# Protein phosphatase 1A (PPM1A) in Homo sapiens (entries 1 to 240 of 721)

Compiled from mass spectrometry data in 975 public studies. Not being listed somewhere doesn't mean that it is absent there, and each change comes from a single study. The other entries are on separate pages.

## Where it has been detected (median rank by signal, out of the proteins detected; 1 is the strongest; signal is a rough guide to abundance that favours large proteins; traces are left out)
  platelets	no. 460 of 3100 (7 studies, 380 to 1000)
  blood platelets	no. 440 of 2600 (4 studies, 270 to 620)
  telencephalic organoids	no. 900 of 5900 (1 study)
  RC-K8 cells	no. 1000 of 7800 (1 study)
  SNU-C5 cells (Homo sapiens with Escherichia coli)	no. 1200 of 9100 (1 study)
  peripheral blood mononuclear cells	no. 960 of 5900 (5 studies, 630 to 2900)
  prefrontal cortex	no. 890 of 5100 (2 studies, 510 to 1300)
  NLF cells	no. 750 of 3600 (1 study)
  KCNR cells	no. 1200 of 8700 (1 study)
  T2 cells	no. 870 of 4700 (1 study)
  MAST109 cells	no. 1200 of 8700 (1 study)
  kidney tubules	no. 930 of 5000 (1 study)
  SNU-C5 cells	no. 1200 of 8000 (1 study)
  neurons	no. 1000 of 5800 (1 study)
  iPSC-derived neuronal cells	no. 1200 of 7600 (1 study)
  red blood cells	no. 390 of 800 (4 studies, 320 to 440)
  sperm	no. 800 of 3300 (8 studies, middle half 660 to 930)
  entorhinal cortex	no. 970 of 4800 (1 study)
  lymphoma cell lines	no. 1300 of 9100 (1 study)
  pancreatic neuroendocrine neoplasm	no. 1200 of 7000 (1 study)
  MCF7 and T47D cells	no. 1200 of 7400 (1 study)
  ABC-1 cells	no. 830 of 3300 (1 study)
  differentiated neural progenitor cells	no. 1100 of 5900 (1 study)
  Mast97 cells	no. 1400 of 8700 (1 study)
  double-positive cells	no. 1100 of 5800 (1 study)
  perirhinal cortex	no. 1000 of 4900 (1 study)
  kidney tubulointerstitium	no. 1300 of 6800 (1 study)
  substantia nigra	no. 1100 of 4800 (3 studies, 920 to 1200)
  premotor cortex	no. 930 of 3700 (1 study)
  jejunal enterocytes	no. 1200 of 6200 (1 study)
  NBL-S cells	no. 970 of 3900 (1 study)
  tumor	no. 1200 of 6200 (1 study)
  EBC-1 cells	no. 1100 of 5000 (2 studies, 960 to 1300)
  dorsolateral prefrontal cortex	no. 840 of 2800 (1 study)
  cerebellum	no. 970 of 3700 (5 studies, 840 to 1800)
  MOLT-4 cells	no. 1200 of 5600 (2 studies)
  reticulocytes	no. 560 of 1200 (1 study)
  Merkel cell carcinoma xenograft tumor (Homo sapiens with Mus musculus)	no. 1700 of 11000 (1 study)
  mesangial cells	no. 1400 of 6800 (1 study)
  LS1034 cells	no. 1500 of 7900 (1 study)
  right atrium	no. 1200 of 5200 (2 studies, 1100 to 1400)
  PeTa cells	no. 1000 of 3700 (1 study)
  skin mast cells	no. 930 of 2900 (1 study)
  pluripotent stem cell-derived neurons	no. 1100 of 4100 (1 study)
  adipose tissue mast cells	no. 950 of 3000 (1 study)
  iPSC-derived neurons	no. 1400 of 6600 (5 studies, 1300 to 3000)
  monocyte-derived mature dendritic cells (Homo sapiens with Human alphaherpesvirus 1)	no. 1100 of 3900 (1 study)
  epithelial cells	no. 940 of 2900 (1 study)
  iPSC-derived retinal pigment epithelium	no. 1500 of 7600 (1 study)
  brainstem	no. 1100 of 4000 (1 study)
  patient-derived tumoroids	no. 1500 of 6600 (1 study)
  KG-1a cells	no. 1400 of 6000 (1 study)
  urothelial cells (Homo sapiens with BK polyomavirus)	no. 1600 of 7500 (1 study)
  pheochromocytoma cells	no. 1100 of 3600 (1 study)
  MEL202 R625G-DEG cells	no. 1600 of 7900 (1 study)
  mammary epithelial and breast cancer cell lines	no. 1200 of 4300 (1 study)
  iPSC-derived dopaminergic neurons	no. 1700 of 8800 (1 study)
  hippocampus	no. 1200 of 4200 (3 studies, 1100 to 1400)
  jejunal mucosa	no. 1500 of 6400 (1 study)
  left atrium	no. 1400 of 5300 (1 study)
  motor cortex	no. 1000 of 3000 (1 study)
  choroid plexus organoids	no. 1500 of 6300 (1 study)
  bone marrow reticulocytes	no. 780 of 1700 (1 study)
  SW1463 cells	no. 1700 of 8600 (1 study)
  WaGa cells (Homo sapiens with Merkel cell polyomavirus)	no. 1200 of 4200 (1 study)
  monocyte-derived mature dendritic cells (Homo sapiens with Human alphaherpesvirus 2)	no. 1200 of 3900 (1 study)
  ileum	no. 1100 of 3500 (1 study)
  CA1 region of hippocampus	no. 1400 of 5300 (1 study)
  cerebral cortex	no. 1400 of 5500 (5 studies, 950 to 1800)
  Ishikawa cells	no. 1400 of 5400 (2 studies)
  oral squamous cell carcinoma	no. 1300 of 4600 (1 study)
  monocyte-derived mature dendritic cells	no. 1200 of 3900 (1 study)
  ileal surface epithelium	no. 630 of 1100 (1 study)
  LNCaP AI cells	no. 1600 of 6700 (1 study)
  SH-SY5Y cells	no. 1700 of 7300 (14 studies, middle half 1400 to 2000)
  urothelial cells	no. 1700 of 7500 (1 study)
  mature monocyte-derived dendritic cells (Homo sapiens with human herpesvirus 1)	no. 1200 of 3800 (1 study)
  SD-1 cells	no. 1500 of 5700 (1 study)
  medulloblastoma	no. 1800 of 7700 (2 studies, 1700 to 1800)
  THP-1 macrophages (Homo sapiens with Vaccinia virus)	no. 1700 of 7200 (1 study)
  medulla oblongata	no. 1100 of 2900 (1 study)
  metastatic pancreatic ductal adenocarcinoma tumor	no. 1700 of 7000 (1 study)
  frontal cortex	no. 1300 of 3900 (4 studies, 540 to 2400)
  prostate	no. 1400 of 4700 (2 studies, 790 to 2000)
  mature monocyte-derived dendritic cells (Homo sapiens with human herpesvirus 2)	no. 1200 of 3800 (1 study)
  synovial membrane	no. 1700 of 7000 (1 study)
  MFM223 and MDA-MB-231 cells	no. 1700 of 6900 (1 study)
  primary hepatocytes	no. 1500 of 5400 (2 studies, 1400 to 1600)
  medulloblastoma tumor	no. 1900 of 8300 (1 study)
  mature monocyte-derived dendritic cells	no. 1300 of 3800 (1 study)
  liver	no. 1400 of 4800 (18 studies, middle half 1200 to 1600)
  induced neurons	no. 1600 of 5900 (5 studies, 1000 to 2200)
  OCI-Ly1 cells	no. 1800 of 7900 (1 study)
  SET-2 cells	no. 1600 of 5900 (1 study)
  memory T cells	no. 1600 of 5500 (1 study)
  bone marrow plasma cells	no. 1500 of 4900 (2 studies, 1000 to 2000)
  stem cell-derived islets	no. 1400 of 4700 (1 study)
  EOL-1 cells	no. 1600 of 5900 (1 study)
  HMy2.C1R cells	no. 1900 of 7700 (1 study)
  MM6 cells	no. 1700 of 5900 (1 study)
  SK-BR-3 cells	no. 1600 of 5600 (3 studies, 1100 to 2400)
  pancreatic tumor	no. 1900 of 7600 (3 studies, 1500 to 3800)
  testis	no. 1600 of 5700 (1 study)
  ME-1 cells	no. 1600 of 5800 (1 study)
  SK-N-BE(2) cells	no. 1800 of 6600 (2 studies, 1300 to 2200)
  naive T cells	no. 1600 of 5400 (1 study)
  renal proximal tubular epithelial cells (Homo sapiens with BK polyomavirus)	no. 1900 of 7500 (1 study)
  midbrain organoids	no. 1400 of 4400 (2 studies, 1300 to 1600)
  iPSC-derived midbrain dopaminergic neurons	no. 1800 of 6800 (2 studies)
  DAOY cells	no. 1700 of 5900 (2 studies, 1500 to 1900)
  renal proximal tubular epithelial cells	no. 1900 of 7500 (1 study)
  placenta barrier model	no. 1800 of 7000 (1 study)
  Jurkat cells	no. 1700 of 6300 (16 studies, middle half 1500 to 1900)
  hepatocyte spheroids	no. 1300 of 3400 (2 studies, 990 to 1600)
  Mono-Mac-6 cells	no. 1700 of 6000 (1 study)
  cortical organoids	no. 1500 of 4900 (4 studies, 1500 to 2100)
  leukemic stem/progenitor cells	no. 2000 of 7800 (1 study)
  SK-MEL-28 cells	no. 2300 of 11000 (1 study)
  neutrophils	no. 1200 of 2900 (5 studies, 980 to 1600)
  blood	no. 1300 of 3400 (1 study)
  blood neutrophils	no. 1400 of 4000 (7 studies, 1200 to 1700)
  exocrine pancreas parenchyma	no. 1700 of 5900 (1 study)
  A549 cells (Homo sapiens with Simian adenovirus Y25 with Severe acute respiratory syndrome coronavirus 2)	no. 1800 of 6400 (1 study)
  pleura	no. 1700 of 5500 (1 study)
  soleus muscle	no. 1600 of 4700 (2 studies, 1000 to 2100)
  RS4;11 cells	no. 1700 of 5800 (1 study)
  HFFF-TERT fibroblasts (Homo sapiens with human cytomegalovirus)	no. 2000 of 7300 (1 study)
  induced regulatory T cells	no. 1400 of 3500 (1 study)
  LS180 cells	no. 2400 of 11000 (1 study)
  synovial fibroblasts	no. 1800 of 6000 (1 study)
  iPSC-derived cortical neurons	no. 1700 of 5500 (2 studies, 1100 to 2300)
  thymus	no. 1300 of 3100 (1 study)
  TT cells	no. 2100 of 8100 (1 study)
  ERα-CALUX cells	no. 1600 of 4700 (1 study)
  trophectoderm-like cells	no. 2200 of 8600 (1 study)
  T-ALL cells	no. 2000 of 7500 (1 study)
  breast tumor	no. 1500 of 4100 (7 studies, 1100 to 2200)
  urothelial tumor cells	no. 1500 of 3700 (1 study)
  cerebral organoids	no. 1900 of 6100 (7 studies, 1000 to 3200)
  LP-1 cells	no. 2100 of 8100 (1 study)
  left ventricle	no. 1700 of 5000 (5 studies, 1200 to 2300)
  skin-derived mast cells	no. 1500 of 4100 (1 study)
  colon	no. 1600 of 4400 (7 studies, 830 to 2400)
  SK-MEL-147 cells	no. 2100 of 8000 (1 study)
  LX-2 cells	no. 2100 of 7300 (2 studies, 940 to 3200)
  MOLM-13 cells	no. 1800 of 5800 (3 studies, 1400 to 3300)
  CD34+ hematopoietic stem/progenitor cells	no. 2000 of 7000 (1 study)
  PC-3 cells	no. 1800 of 5200 (9 studies, middle half 1700 to 1800)
  HEL92.1.7 cells	no. 1900 of 5800 (1 study)
  tonsil	no. 1700 of 5000 (1 study)
  glioblastoma tumor	no. 1400 of 3100 (1 study)
  143B cells	no. 1600 of 4500 (1 study)
  kidney	no. 1400 of 3200 (7 studies, 940 to 2600)
  NCI-H1975 cells	no. 1800 of 5500 (2 studies)
  brain organoids (Homo sapiens with Oropouche virus)	no. 1800 of 5200 (1 study)
  aortic valve	no. 1500 of 3800 (1 study)
  paraganglioma	no. 1400 of 3500 (1 study)
  brain	no. 1700 of 4700 (5 studies, 700 to 1900)
  OCI-AML5 cells	no. 1900 of 5900 (1 study)
  myocardium	no. 1900 of 6000 (1 study)
  pancreatic islets	no. 1700 of 4700 (3 studies, 1600 to 3100)
  tear fluid	no. 1400 of 3100 (4 studies, 830 to 2000)
  interventricular septum	no. 1800 of 5400 (1 study)
  heart left ventricle	no. 1800 of 5500 (3 studies, 1000 to 1800)
  thrombus	no. 1000 of 1800 (2 studies, 810 to 1300)
  teratoma	no. 1500 of 3400 (1 study)
  skeletal muscle	no. 1300 of 2800 (10 studies, middle half 1100 to 1600)
  lentoid bodies	no. 2300 of 8700 (1 study)
  LNCaP cells	no. 2000 of 6100 (6 studies, 1200 to 4200)
  NB1 cells	no. 2300 of 8300 (2 studies, 1800 to 2800)
  melanoma	no. 2200 of 7300 (3 studies, 2100 to 3500)
  Kasumi-1 cells	no. 1800 of 5000 (2 studies, 1600 to 2000)
  osteoblasts	no. 2100 of 7100 (1 study)
  hepatocytes	no. 1500 of 3500 (7 studies, 1300 to 2500)
  A549-hACE2 cells (Homo sapiens with Severe acute respiratory syndrome coronavirus 2)	no. 2100 of 6700 (1 study)
  KG-1 cells	no. 2000 of 6000 (1 study)
  spleen	no. 1400 of 3200 (1 study)
  UT-7 cells	no. 1900 of 5900 (1 study)
  osteosarcoma cells	no. 2100 of 7100 (1 study)
  bronchoalveolar lavage fluid	no. 1700 of 4600 (1 study)
  WM239A cells	no. 2200 of 7200 (1 study)
  A549-hACE2 cells	no. 2100 of 6700 (1 study)
  OCI-AML2 cells	no. 1900 of 5200 (2 studies, 1700 to 2000)
  CD3+ T cells	no. 1400 of 3100 (1 study)
  TEX cells	no. 2100 of 6800 (1 study)
  OECM-1 cells	no. 2100 of 6700 (1 study)
  MKL-1 cells (Homo sapiens with Merkel cell polyomavirus)	no. 1600 of 3900 (1 study)
  neuroblastoma cells	no. 1200 of 2300 (2 studies, 350 to 2100)
  glioblastoma cells	no. 2200 of 7200 (3 studies, 2000 to 3900)
  1321N1 cells	no. 2700 of 11000 (1 study)
  prostate cancer organoids	no. 2200 of 7100 (1 study)
  liver spheroids	no. 2000 of 5900 (1 study)
  white matter	no. 1600 of 3600 (3 studies, 1100 to 1900)
  MV4-11 cells	no. 2200 of 7000 (4 studies, 1800 to 3600)
  colon submucosa/wall	no. 1400 of 3000 (1 study)
  B-ALL cells	no. 1100 of 1800 (1 study)
  mammary xenograft tumor (Homo sapiens with Mus musculus)	no. 2400 of 8100 (1 study)
  SK-N-SH cells (Homo sapiens with Severe acute respiratory syndrome coronavirus 2)	no. 1800 of 4600 (1 study)
  intermediate monocytes	no. 1700 of 4100 (1 study)
  neural progenitor cells	no. 2300 of 7300 (3 studies, 1600 to 3200)
  mesenchymal stem cells	no. 2100 of 6300 (3 studies, 1800 to 3900)
  K029A cells	no. 2200 of 6600 (1 study)
  BT-474 cells	no. 2000 of 5800 (4 studies, 1200 to 3100)
  low-density neutrophils	no. 1500 of 3200 (1 study)
  pancreas	no. 2000 of 5400 (4 studies, 1500 to 2100)
  cancer cell lines	no. 2200 of 6900 (2 studies, 1600 to 2800)
  PNT1A cells	no. 2000 of 5300 (1 study)
  LM2 cells	no. 2300 of 7400 (1 study)
  mobilized peripheral blood CD34+ cells	no. 2500 of 8300 (1 study)
  NB4 cells	no. 2100 of 6000 (1 study)
  BT40 cells	no. 1800 of 4600 (1 study)
  olfactory bulb	no. 1500 of 3000 (2 studies, 1400 to 1500)
  SCC13 cells	no. 1800 of 4400 (1 study)
  lung	no. 2100 of 5800 (5 studies, 1400 to 2800)
  colon goblet cells	no. 2200 of 6800 (1 study)
  kidney cortex	no. 1900 of 4600 (2 studies, 1500 to 2200)
  lung tumor	no. 2100 of 5700 (4 studies, 1900 to 2200)
  cortical plate	no. 1400 of 2600 (1 study)
  U2OS cells	no. 2000 of 5200 (18 studies, middle half 1600 to 2400)
  CHME3 cells	no. 1700 of 3800 (1 study)
  PL-21 cells	no. 2100 of 5700 (1 study)
  occipital artery	no. 1800 of 4200 (1 study)
  naive pluripotent stem cells	no. 1800 of 4300 (1 study)
  MCF-7 cells	no. 2000 of 5400 (25 studies, middle half 1700 to 2500)
  HPAC cells	no. 2200 of 6100 (1 study)
  HepaRG cells	no. 1400 of 2400 (1 study)
  OVCAR-8 cells	no. 2200 of 6300 (2 studies, 1400 to 3000)
  A549-ACE2 cells (Homo sapiens with Severe acute respiratory syndrome-related coronavirus)	no. 2100 of 5700 (1 study)
  urinary bladder	no. 1900 of 4600 (1 study)
  KM12SM cells	no. 2300 of 6700 (1 study)
  COR-L24 cells	no. 2600 of 8500 (1 study)
  VCaP cells	no. 2200 of 6300 (2 studies)
  uterine fluid	no. 1400 of 2400 (1 study)
  high-grade glioma	no. 1900 of 4600 (1 study)
  T24 cells	no. 2500 of 7700 (2 studies, 1800 to 3200)
  Ewing sarcoma cells	no. 2400 of 7300 (1 study)
  exocrine pancreas	no. 2200 of 5800 (2 studies, 1900 to 2400)
  low-grade serous ovarian cancer cells	no. 1600 of 3400 (1 study)
  activated CD4+ T cells	no. 1700 of 3400 (1 study)
  BLM cells	no. 2500 of 7700 (1 study)